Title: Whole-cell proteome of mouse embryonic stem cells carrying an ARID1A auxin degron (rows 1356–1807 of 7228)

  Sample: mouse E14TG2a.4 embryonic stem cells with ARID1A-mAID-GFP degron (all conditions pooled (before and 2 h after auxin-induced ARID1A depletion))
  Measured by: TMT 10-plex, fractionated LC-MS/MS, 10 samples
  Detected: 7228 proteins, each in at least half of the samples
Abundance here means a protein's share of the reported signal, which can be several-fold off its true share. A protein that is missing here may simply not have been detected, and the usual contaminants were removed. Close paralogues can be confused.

gene,description,abundance (ppm)
Bud31,Protein BUD31 homolog,170
Cwc27,Spliceosome-associated protein CWC27 homolog,170
Hmga1,High mobility group protein HMG-I/HMG-Y,170
Heatr3,HEAT repeat-containing protein 3,170
Ap3d1,AP-3 complex subunit delta-1,170
Glyr1,Cytokine-like nuclear factor N-PAC,170
Jade1,Protein Jade-1,170
Crkl,Crk-like protein,170
Nipsnap1,Protein NipSnap homolog 1,170
Cth,Cystathionine gamma-lyase,170
Phpt1,14 kDa phosphohistidine phosphatase,170
Emc1,ER membrane protein complex subunit 1,170
Afg3l2,Mitochondrial inner membrane m-AAA protease component AFG3L2,170
Luzp1,Leucine zipper protein 1,170
Golga4,Golgin subfamily A member 4,170
Pin1,Peptidyl-prolyl cis-trans isomerase NIMA-interacting 1,170
Fkbp9,Peptidyl-prolyl cis-trans isomerase FKBP9,170
Myl6,Myosin light polypeptide 6,170
Pafah1b3,Platelet-activating factor acetylhydrolase IB subunit alpha1,170
Hdac6,Protein deacetylase HDAC6,170
Rbm10,RNA-binding protein 10,170
Ttf2,Transcription termination factor 2,170
Ndc80,Kinetochore protein NDC80 homolog,170
Ttc27,Tetratricopeptide repeat protein 27,170
Bax,Apoptosis regulator BAX,160
Nip7,60S ribosome subunit biogenesis protein NIP7 homolog,160
Xpot,Exportin-T,160
Hist1h2ap/Hist1h2ao/Hist1h2an/…,Histone H2A type 1-P,160
Zc3h18,Zinc finger CCCH domain-containing protein 18,160
Zc3hc1,Zinc finger C3HC-type protein 1,160
Dync1i2,Cytoplasmic dynein 1 intermediate chain 2,160
Virma,Protein virilizer homolog,160
Eif1,Eukaryotic translation initiation factor 1,160
Atox1,Copper transport protein ATOX1,160
Gtf3c1,General transcription factor 3C polypeptide 1,160
Pogz,Pogo transposable element with ZNF domain,160
Bod1l,Biorientation of chromosomes in cell division protein 1-like 1,160
Npc2,NPC intracellular cholesterol transporter 2,160
Kdm5b,Lysine-specific demethylase 5B,160
Rps29,Small ribosomal subunit protein uS14,160
Dcaf1,DDB1- and CUL4-associated factor 1,160
Sms,Spermine synthase,160
Eif2b2,Translation initiation factor eIF2B subunit beta,160
N4bp1,NEDD4-binding protein 1,160
Gtf2e1,General transcription factor IIE subunit 1,160
Prmt3,Protein arginine N-methyltransferase 3,160
Naa35,"N-alpha-acetyltransferase 35, NatC auxiliary subunit",160
Gatd3,"Glutamine amidotransferase-like class 1 domain-containing protein 3, mitochondrial",160
Psmb3,Proteasome subunit beta type-3,160
Gfpt2,Glutamine--fructose-6-phosphate aminotransferase [isomerizing] 2,160
Sun1,SUN domain-containing protein 1,160
Plcb3,"1-phosphatidylinositol 4,5-bisphosphate phosphodiesterase beta-3",160
Rfc3,Replication factor C subunit 3,160
Ep300,Histone acetyltransferase p300,160
Rnf2,E3 ubiquitin-protein ligase RING2,160
H1-0,Histone H1.0,160
Nploc4,Nuclear protein localization protein 4 homolog,160
Ap1b1,AP-1 complex subunit beta-1,160
Rbm19,Probable RNA-binding protein 19,160
Racgap1,Rac GTPase-activating protein 1,160
Uqcrq,Cytochrome b-c1 complex subunit 8,160
Apoe,Apolipoprotein E,160
Phf5a,PHD finger-like domain-containing protein 5A,160
Gga2,ADP-ribosylation factor-binding protein GGA2,160
Idh3g,"Isocitrate dehydrogenase [NAD] subunit gamma 1, mitochondrial",160
Thoc1,THO complex subunit 1,160
Rbpms2,RNA-binding protein with multiple splicing 2,160
Acaa1a,"3-ketoacyl-CoA thiolase A, peroxisomal",160
Lrp2,Low-density lipoprotein receptor-related protein 2,160
Rae1,mRNA export factor,160
Opa1,"Dynamin-like GTPase OPA1, mitochondrial",160
Sec23b,Protein transport protein Sec23B,160
Dhx8,ATP-dependent RNA helicase DHX8,160
Zwint,Outer kinetochore KNL1 complex subunit ZWINT,160
Bckdha,"2-oxoisovalerate dehydrogenase subunit alpha, mitochondrial",160
Kif2c,Kinesin-like protein KIF2C,160
Gnas,Guanine nucleotide-binding protein G(s) subunit alpha isoforms short,160
Nutf2,Nuclear transport factor 2,160
Prc1,Protein regulator of cytokinesis 1,160
Rpp30,Ribonuclease P protein subunit p30,160
Gabpa,GA-binding protein alpha chain,160
Dnajc11,DnaJ homolog subfamily C member 11,160
Ints4,Integrator complex subunit 4,160
Taf7,Transcription initiation factor TFIID subunit 7,160
Utp11,Probable U3 small nucleolar RNA-associated protein 11,160
Ppie,Peptidyl-prolyl cis-trans isomerase E,160
Dhx29,ATP-dependent RNA helicase DHX29,160
Nop9,Nucleolar protein 9,160
Kif22,Kinesin-like protein KIF22,160
RtcA,RNA 3'-terminal phosphate cyclase,160
Nmd3,60S ribosomal export protein NMD3,160
Thada,tRNA (32-2'-O)-methyltransferase regulator THADA,160
Trmt2a,tRNA (uracil-5-)-methyltransferase homolog A,160
Nit2,Omega-amidase NIT2,160
Scfd1,Sec1 family domain-containing protein 1,160
Timeless,Protein timeless homolog,160
Ssbp1,"Single-stranded DNA-binding protein, mitochondrial",160
Tubb3,Tubulin beta-3 chain,160
Akap1,"A-kinase anchor protein 1, mitochondrial",160
Sf3b6,Splicing factor 3B subunit 6,160
Acsf2,"Medium-chain acyl-CoA ligase ACSF2, mitochondrial",160
Dynll1,"Dynein light chain 1, cytoplasmic",160
Napa,Alpha-soluble NSF attachment protein,160
Sord,Sorbitol dehydrogenase,150
Cops6,COP9 signalosome complex subunit 6,150
Rad21,Double-strand-break repair protein rad21 homolog,150
Tars2,"Threonine--tRNA ligase, mitochondrial",150
Wbp11,WW domain-binding protein 11,150
Carhsp1,Calcium-regulated heat stable protein 1,150
Ap3b1,AP-3 complex subunit beta-1,150
Fkbp8,Peptidyl-prolyl cis-trans isomerase FKBP8,150
Tial1,Nucleolysin TIAR,150
Bcat2,"Branched-chain-amino-acid aminotransferase, mitochondrial",150
Polr2e,"DNA-directed RNA polymerases I, II, and III subunit RPABC1",150
Polr2h,"DNA-directed RNA polymerases I, II, and III subunit RPABC3",150
Cox7a2,"Cytochrome c oxidase subunit 7A2, mitochondrial",150
Cd2ap,CD2-associated protein,150
Nkrf,NF-kappa-B-repressing factor,150
Rbbp6,E3 ubiquitin-protein ligase RBBP6,150
Qrich1,Transcriptional regulator QRICH1,150
Mta3,Metastasis-associated protein MTA3,150
Nemf,Ribosome quality control complex subunit NEMF,150
Rab3gap1,Rab3 GTPase-activating protein catalytic subunit,150
Ecpas,Proteasome adapter and scaffold protein ECM29,150
Elp2,Elongator complex protein 2,150
Psmd8,26S proteasome non-ATPase regulatory subunit 8,150
Kat7,Histone acetyltransferase KAT7,150
Ppa2,"Inorganic pyrophosphatase 2, mitochondrial",150
Ptk7,Inactive tyrosine-protein kinase 7,150
Vps26a,Vacuolar protein sorting-associated protein 26A,150
Acot7,Cytosolic acyl coenzyme A thioester hydrolase,150
Prdx5,"Peroxiredoxin-5, mitochondrial",150
Orc2,Origin recognition complex subunit 2,150
Nipbl,Nipped-B-like protein,150
Carm1,Histone-arginine methyltransferase CARM1,150
Pak4,Serine/threonine-protein kinase PAK 4,150
Skic8,Superkiller complex protein 8,150
Manf,Mesencephalic astrocyte-derived neurotrophic factor,150
Tns3,Tensin-3,150
Ndufa9,"NADH dehydrogenase [ubiquinone] 1 alpha subcomplex subunit 9, mitochondrial",150
Dctn1,Dynactin subunit 1,150
Atp5if1,"ATPase inhibitor, mitochondrial",150
Ints9,Integrator complex subunit 9,150
Ddx3x,ATP-dependent RNA helicase DDX3X,150
Melk,Maternal embryonic leucine zipper kinase,150
Lgals1,Galectin-1,150
Sf3b5,Splicing factor 3B subunit 5,150
Adk,Adenosine kinase,150
Trip13,Pachytene checkpoint protein 2 homolog,150
Crnkl1,Crooked neck-like protein 1,150
Dbt,"Lipoamide acyltransferase component of branched-chain alpha-keto acid dehydrogenase complex, mitochondrial",150
Nol8,Nucleolar protein 8,150
Fblim1,Filamin-binding LIM protein 1,150
Mat2b,Methionine adenosyltransferase 2 subunit beta,150
H2az2/H2az1,Histone H2A.V,150
Ano8,Anoctamin-8,150
Akap8,A-kinase anchor protein 8,150
Gar1,H/ACA ribonucleoprotein complex subunit 1,150
Rap1b,Ras-related protein Rap-1b,150
Txndc5,Thioredoxin domain-containing protein 5,150
Pdk1,"[Pyruvate dehydrogenase (acetyl-transferring)] kinase isozyme 1, mitochondrial",150
Gnb1,Guanine nucleotide-binding protein G(I)/G(S)/G(T) subunit beta-1,150
Ppcs,Phosphopantothenate--cysteine ligase,150
Rcl1,RNA 3'-terminal phosphate cyclase-like protein,150
Zfr,Zinc finger RNA-binding protein,150
Tfam,"Transcription factor A, mitochondrial",150
Yy1,Transcriptional repressor protein YY1,150
Atp5f1d,"ATP synthase F(1) complex subunit delta, mitochondrial",150
Dus3l,tRNA-dihydrouridine(47) synthase [NAD(P)(+)]-like,150
Cstf2,Cleavage stimulation factor subunit 2,150
Gnai2,Guanine nucleotide-binding protein G(i) subunit alpha-2,140
Trim33,E3 ubiquitin-protein ligase TRIM33,140
Cdv3,Protein CDV3,140
Ap1m1,AP-1 complex subunit mu-1,140
Ankle2,Ankyrin repeat and LEM domain-containing protein 2,140
Rdx,Radixin,140
Anp32e,Acidic leucine-rich nuclear phosphoprotein 32 family member E,140
Gnl3l,Guanine nucleotide-binding protein-like 3-like protein,140
Snrpf,Small nuclear ribonucleoprotein F,140
Csnk2b,Casein kinase II subunit beta,140
Ankfy1,Rabankyrin-5,140
Eif4h,Eukaryotic translation initiation factor 4H,140
Nacc1,Nucleus accumbens-associated protein 1,140
Arhgef2,Rho guanine nucleotide exchange factor 2,140
Npl,N-acetylneuraminate lyase,140
Srbd1,S1 RNA-binding domain-containing protein 1,140
Cdc16,Cell division cycle protein 16 homolog,140
Rps28,Small ribosomal subunit protein eS28,140
Pbk,Lymphokine-activated killer T-cell-originated protein kinase,140
Psph,Phosphoserine phosphatase,140
Gtpbp1,GTP-binding protein 1,140
Plpbp,Pyridoxal phosphate homeostasis protein,140
Lama1,Laminin subunit alpha-1,140
Hgs,Hepatocyte growth factor-regulated tyrosine kinase substrate,140
Prp4k,Serine/threonine-protein kinase PRP4 homolog,140
Txlng,Gamma-taxilin,140
Tomm40,Mitochondrial import receptor subunit TOM40 homolog,140
Nucb1,Nucleobindin-1,140
Dppa5a,Developmental pluripotency-associated protein 5A,140
Cpt1a,"Carnitine O-palmitoyltransferase 1, liver isoform",140
Ascc3,Activating signal cointegrator 1 complex subunit 3,140
Pabpn1,Polyadenylate-binding protein 2,140
Cdk5rap2,CDK5 regulatory subunit-associated protein 2,140
Slc25a20,Mitochondrial carnitine/acylcarnitine carrier protein,140
Wnk1,Serine/threonine-protein kinase WNK1,140
Oxsr1,Serine/threonine-protein kinase OSR1,140
Des,Desmin,140
Prim1,DNA primase small subunit,140
Stk24,Serine/threonine-protein kinase 24,140
Ewsr1,RNA-binding protein EWS,140
Mrpl15,Large ribosomal subunit protein uL15m,140
Luc7l,Putative RNA-binding protein Luc7-like 1,140
Pfkm,"ATP-dependent 6-phosphofructokinase, muscle type",140
Cnpy2,Protein canopy homolog 2,140
Armc6,Armadillo repeat-containing protein 6,140
Hspg2,Basement membrane-specific heparan sulfate proteoglycan core protein,140
Dnajb11,DnaJ homolog subfamily B member 11,140
Mia3,Transport and Golgi organization protein 1 homolog,140
Esyt1,Extended synaptotagmin-1,140
Septin1,Septin-1,140
Lsm8,U6 snRNA-associated Sm-like protein LSm8,140
Scrib,Protein scribble homolog,140
Coa7,Cytochrome c oxidase assembly factor 7,140
Slk,STE20-like serine/threonine-protein kinase,140
Anxa2,Annexin A2,140
Emg1,Ribosomal RNA small subunit methyltransferase NEP1,140
Ndufs3,"NADH dehydrogenase [ubiquinone] iron-sulfur protein 3, mitochondrial",140
Ykt6,Synaptobrevin homolog YKT6,140
Arl8b,ADP-ribosylation factor-like protein 8B,140
Eif2b5,Translation initiation factor eIF2B subunit epsilon,140
Safb2,Scaffold attachment factor B2,140
Cstf2t,Cleavage stimulation factor subunit 2 tau variant,140
Mrpl37,Large ribosomal subunit protein mL37,140
Rer1,Protein RER1,140
Mmut,"Methylmalonyl-CoA mutase, mitochondrial",140
Slc25a11,Mitochondrial 2-oxoglutarate/malate carrier protein,140
Rnaseh2b,Ribonuclease H2 subunit B,140
Cycs,"Cytochrome c, somatic",140
Ube3a,Ubiquitin-protein ligase E3A,140
Usp47,Ubiquitin carboxyl-terminal hydrolase 47,140
Rab1b,Ras-related protein Rab-1B,140
Chaf1b,Chromatin assembly factor 1 subunit B,140
Mrps5,Small ribosomal subunit protein uS5m,140
Unc45a,Protein unc-45 homolog A,140
Cox5a,"Cytochrome c oxidase subunit 5A, mitochondrial",140
Cisd1,CDGSH iron-sulfur domain-containing protein 1,140
Srsf10,Serine/arginine-rich splicing factor 10,140
Myo18a,Unconventional myosin-XVIIIa,140
Washc5,WASH complex subunit 5,140
Lman1,Protein ERGIC-53,140
Fam50a,Protein FAM50A,140
Atp6v0d1,V-type proton ATPase subunit d 1,140
Cecr2,Chromatin remodeling regulator CECR2,140
Tsfm,"Elongation factor Ts, mitochondrial",140
Lama5,Laminin subunit alpha-5,140
Poldip3,Polymerase delta-interacting protein 3,140
Naa10,N-alpha-acetyltransferase 10,130
Sf3a2,Splicing factor 3A subunit 2,130
Ampd2,AMP deaminase 2,130
Stam2,Signal transducing adapter molecule 2,130
Psmb4,Proteasome subunit beta type-4,130
Ddt,D-dopachrome decarboxylase,130
Rnf17,RING finger protein 17,130
Clpx,"ATP-dependent clpX-like chaperone, mitochondrial",130
Rpa3,Replication protein A 14 kDa subunit,130
Cdc40,Pre-mRNA-processing factor 17,130
Letm1,Mitochondrial proton/calcium exchanger protein,130
Clint1,Clathrin interactor 1,130
Parn,Poly(A)-specific ribonuclease PARN,130
Plcd1,"1-phosphatidylinositol 4,5-bisphosphate phosphodiesterase delta-1",130
Dhtkd1,2-oxoadipate dehydrogenase complex component E1,130
Jpt2,Jupiter microtubule associated homolog 2,130
Helb,DNA helicase B,130
Sdad1,Protein SDA1 homolog,130
Ube2c,Ubiquitin-conjugating enzyme E2 C,130
Ankrd28,Serine/threonine-protein phosphatase 6 regulatory ankyrin repeat subunit A,130
Tnpo2,Transportin-2,130
Rrp8,Ribosomal RNA-processing protein 8,130
Pbdc1,Protein PBDC1,130
Qki,KH domain-containing RNA-binding protein QKI,130
Poldip2,Polymerase delta-interacting protein 2,130
Mecr,"Enoyl-[acyl-carrier-protein] reductase, mitochondrial",130
Cdk7,Cyclin-dependent kinase 7,130
Rsu1,Ras suppressor protein 1,130
Atp2b1,Plasma membrane calcium-transporting ATPase 1,130
Cstf1,Cleavage stimulation factor subunit 1,130
Hbs1l,HBS1-like protein,130
Rpl22l1,Ribosomal protein eL22-like 1,130
Mettl16,RNA N(6)-adenosine-methyltransferase METTL16,130
Rprd1b,Regulation of nuclear pre-mRNA domain-containing protein 1B,130
Ppil2,RING-type E3 ubiquitin-protein ligase PPIL2,130
Utp25,U3 small nucleolar RNA-associated protein 25 homolog,130
Get3,ATPase GET3,130
Swap70,Switch-associated protein 70,130
Gps1,COP9 signalosome complex subunit 1,130
Plcg1,"1-phosphatidylinositol 4,5-bisphosphate phosphodiesterase gamma-1",130
Btf3l4,Transcription factor BTF3 homolog 4,130
Atp13a1,Endoplasmic reticulum transmembrane helix translocase,130
Setx,Probable helicase senataxin,130
Orc4,Origin recognition complex subunit 4,130
Cc2d1b,Coiled-coil and C2 domain-containing protein 1B,130
Ajuba,LIM domain-containing protein ajuba,130
Tpd52,Tumor protein D52,130
Rab18,Ras-related protein Rab-18,130
Gcat,"2-amino-3-ketobutyrate coenzyme A ligase, mitochondrial",130
Txndc17,Thioredoxin domain-containing protein 17,130
Cwc22,Pre-mRNA-splicing factor CWC22 homolog,130
Clasp2,CLIP-associating protein 2,130
Espl1,Separin,130
Rad51,DNA repair protein RAD51 homolog 1,130
Ints11,Integrator complex subunit 11,130
Arfgef2,Brefeldin A-inhibited guanine nucleotide-exchange protein 2,130
Usp39,Ubiquitin carboxyl-terminal hydrolase 39,130
Arvcf,Splicing regulator ARVCF,130
Rac1/Rac3/Rac2,Ras-related C3 botulinum toxin substrate 1,130
Ppan,Suppressor of SWI4 1 homolog,130
IntS13,Integrator complex subunit 13,130
Wdr48,WD repeat-containing protein 48,130
Ptpn11,Tyrosine-protein phosphatase non-receptor type 11,130
Gtf3c4,General transcription factor 3C polypeptide 4,130
Mrps9,Small ribosomal subunit protein uS9m,130
Ina,Alpha-internexin,130
Ubxn7,UBX domain-containing protein 7,130
Lsm14a,Protein LSM14 homolog A,130
Ptgr1,Prostaglandin reductase 1,130
Ccdc47,PAT complex subunit CCDC47,130
Cpsf2,Cleavage and polyadenylation specificity factor subunit 2,130
Morf4l1,Mortality factor 4-like protein 1,130
Brca1,Breast cancer type 1 susceptibility protein homolog,130
Fxr2,RNA-binding protein FXR2,130
Dbnl,Drebrin-like protein,130
Mrpl39,Large ribosomal subunit protein mL39,130
Strbp,Spermatid perinuclear RNA-binding protein,130
Cenpv,Centromere protein V,130
Gng5,Guanine nucleotide-binding protein G(I)/G(S)/G(O) subunit gamma-5,130
Exosc7,Exosome complex exonuclease RRP42,130
Stk38,Serine/threonine-protein kinase 38,130
Mrps22,Small ribosomal subunit protein mS22,130
Atxn2,Ataxin-2,130
Arpp19,cAMP-regulated phosphoprotein 19,130
Hibch,"3-hydroxyisobutyryl-CoA hydrolase, mitochondrial",130
Atp1b3,Sodium/potassium-transporting ATPase subunit beta-3,130
Usp19,Ubiquitin carboxyl-terminal hydrolase 19,130
Ddx51,ATP-dependent RNA helicase DDX51,130
Prune1,Exopolyphosphatase PRUNE1,130
Nhp2,H/ACA ribonucleoprotein complex subunit 2,130
Ndufc2,NADH dehydrogenase [ubiquinone] 1 subunit C2,130
Apeh,Acylamino-acid-releasing enzyme,130
Stmn1,Stathmin,130
Kdm2b,Lysine-specific demethylase 2B,130
Hexb,Beta-hexosaminidase subunit beta,130
Rnaseh2a,Ribonuclease H2 subunit A,130
Gss,Glutathione synthetase,130
Nle1,Notchless protein homolog 1,130
Cops3,COP9 signalosome complex subunit 3,130
Anxa7,Annexin A7,130
Fyttd1,UAP56-interacting factor,120
Sacm1l,Phosphatidylinositol-3-phosphatase SAC1,120
Ehmt1,Histone-lysine N-methyltransferase EHMT1,120
Map4k4,Mitogen-activated protein kinase kinase kinase kinase 4,120
Bckdhb,"2-oxoisovalerate dehydrogenase subunit beta, mitochondrial",120
Ubqln4,Ubiquilin-4,120
Ctc1,CST complex subunit CTC1,120
Yme1l1,ATP-dependent zinc metalloprotease YME1L1,120
Erlin2,Erlin-2,120
Eif2b1,Translation initiation factor eIF2B subunit alpha,120
Rnps1,RNA-binding protein with serine-rich domain 1,120
Thyn1,Thymocyte nuclear protein 1,120
Srsf7,Serine/arginine-rich splicing factor 7,120
Cand2,Cullin-associated NEDD8-dissociated protein 2,120
Lsm6,U6 snRNA-associated Sm-like protein LSm6,120
Asah1,Acid ceramidase,120
Arpc3,Actin-related protein 2/3 complex subunit 3,120
Ppih,Peptidyl-prolyl cis-trans isomerase H,120
Oat,"Ornithine aminotransferase, mitochondrial",120
Ddost,Dolichyl-diphosphooligosaccharide--protein glycosyltransferase 48 kDa subunit,120
Cdc23,Cell division cycle protein 23 homolog,120
Ube2s,Ubiquitin-conjugating enzyme E2 S,120
Gapvd1,GTPase-activating protein and VPS9 domain-containing protein 1,120
Dicer1,Endoribonuclease Dicer,120
Zc3hav1,Zinc finger CCCH-type antiviral protein 1,120
Uba3,NEDD8-activating enzyme E1 catalytic subunit,120
Riox1,Ribosomal oxygenase 1,120
Htatsf1,17S U2 SnRNP complex component HTATSF1,120
Alg13,UDP-N-acetylglucosamine transferase subunit ALG13,120
Pck2,"Phosphoenolpyruvate carboxykinase [GTP], mitochondrial",120
Eci1,"Enoyl-CoA delta isomerase 1, mitochondrial",120
Igf2bp2,Insulin-like growth factor 2 mRNA-binding protein 2,120
Fbll1,RNA 2'-O-methyltransferase FBLL1,120
Coil,Coilin,120
Mrpl11,Large ribosomal subunit protein uL11m,120
Phax,Phosphorylated adapter RNA export protein,120
Gtf2f1,General transcription factor IIF subunit 1,120
Nudcd1,NudC domain-containing protein 1,120
Fn3krp,Ketosamine-3-kinase,120
Usp34,Ubiquitin carboxyl-terminal hydrolase 34,120
Ppig,Peptidyl-prolyl cis-trans isomerase G,120
Icam1,Intercellular adhesion molecule 1,120
Macroh2a2,Core histone macro-H2A.2,120
LRWD1,Leucine-rich repeat and WD repeat-containing protein 1,120
Nt5c2,Cytosolic purine 5'-nucleotidase,120
Ufl1,E3 UFM1-protein ligase 1,120
Bccip,BRCA2 and CDKN1A-interacting protein,120
Arl3,ADP-ribosylation factor-like protein 3,120
Larp7,La-related protein 7,120
Wdr33,pre-mRNA 3' end processing protein WDR33,120
Usp24,Ubiquitin carboxyl-terminal hydrolase 24,120
Stub1,E3 ubiquitin-protein ligase CHIP,120
Nup43,Nucleoporin Nup43,120
Myg1,MYG1 exonuclease,120
Gcc2,GRIP and coiled-coil domain-containing protein 2,120
Ddx52,Probable ATP-dependent RNA helicase DDX52,120
Mad1l1,Mitotic spindle assembly checkpoint protein MAD1,120
Sfxn1,Sideroflexin-1,120
Esd,S-formylglutathione hydrolase,120
Smarce1,SWI/SNF-related matrix-associated actin-dependent regulator of chromatin subfamily E member 1,120
Elp3,Elongator complex protein 3,120
Nmral1,NmrA-like family domain-containing protein 1,120
Baz1a,Bromodomain adjacent to zinc finger domain protein 1A,120
Ints6,Integrator complex subunit 6,120
Mpi,Mannose-6-phosphate isomerase,120
C1qbp,"Complement component 1 Q subcomponent-binding protein, mitochondrial",120
Preb,Guanine nucleotide-exchange factor SEC12,120
Agfg1,Arf-GAP domain and FG repeat-containing protein 1,120
Bcas2,Pre-mRNA-splicing factor SPF27,120
Csrp2,Cysteine and glycine-rich protein 2,120
Exoc4,Exocyst complex component 4,120
Prmt7,Protein arginine N-methyltransferase 7,120
Gga3,ADP-ribosylation factor-binding protein GGA3,120
Napg,Gamma-soluble NSF attachment protein,120
Pgm2,Phosphopentomutase,120
Trmt5,tRNA (guanine(37)-N(1))-methyltransferase,120
Gsto1,Glutathione S-transferase omega-1,120
Rab2a,Ras-related protein Rab-2A,120
Ep400,E1A-binding protein p400,120
Gtf2e2,General transcription factor IIE subunit 2,120
Crip2,Cysteine-rich protein 2,120
Tsnax,Translin-associated protein X,120
Cnot3,CCR4-NOT transcription complex subunit 3,120
Tomm5,Mitochondrial import receptor subunit TOM5 homolog,120
Ube2d2/Ube2d3,Ubiquitin-conjugating enzyme E2 D2,120
Trnt1,"CCA tRNA nucleotidyltransferase 1, mitochondrial",120
Hagh,"Hydroxyacylglutathione hydrolase, mitochondrial",120
Nob1,RNA-binding protein NOB1,120
Colgalt1,Procollagen galactosyltransferase 1,120
Ptpa,Serine/threonine-protein phosphatase 2A activator,120
Ccnh,Cyclin-H,120
Mrps30,Large ribosomal subunit protein mL65,120
Thumpd3,tRNA (guanine(6)-N(2))-methyltransferase THUMP3,120
Rrp9,U3 small nucleolar RNA-interacting protein 2,120
Eny2,Transcription and mRNA export factor ENY2,120
Palm3,Paralemmin-3,120